== Saccharomyces cerevisiae PEX17, Peroxisomal membrane protein PEX17 [P40155] ==

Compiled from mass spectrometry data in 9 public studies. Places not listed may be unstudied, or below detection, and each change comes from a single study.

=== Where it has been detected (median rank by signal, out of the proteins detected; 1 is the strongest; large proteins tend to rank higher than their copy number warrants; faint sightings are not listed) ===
  cultured cells — #2400 of 3900 (3 studies, 790 to 3200)

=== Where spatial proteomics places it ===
  peroxisome — yeast cells

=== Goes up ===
  rpn4 deletion vs wild type, both untreated — wild-type Saccharomyces cerevisiae cells grown in SCD medium — quantified only in rpn4 untreated (n=4)
  oleate vs glucose as carbon source — whole cells of Saccharomyces cerevisiae strain BY4741 — 6.4-fold (n=4)

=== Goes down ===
  37 °C vs 23 °C in wild type — mitochondria isolated from Saccharomyces cerevisiae YPH499 cells — 1.6-fold (n=4)

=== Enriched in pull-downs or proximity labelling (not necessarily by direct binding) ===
  Pex18-TPA pull-down vs untagged control pull-down — IgG-Sepharose affinity purifications from oleate-grown Saccharomyces cerevisiae cells — 190-fold (n=3)

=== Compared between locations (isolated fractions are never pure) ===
  Elo3-isolated ER membranes vs whole cell lysate — Saccharomyces cerevisiae cells expressing Elo3 bait grown in SCD complete medium — 14-fold higher (n=3)
  Rtn1-isolated ER membranes vs whole cell lysate — Saccharomyces cerevisiae cells expressing Rtn1 bait grown in SCD complete medium — 18-fold higher (n=3)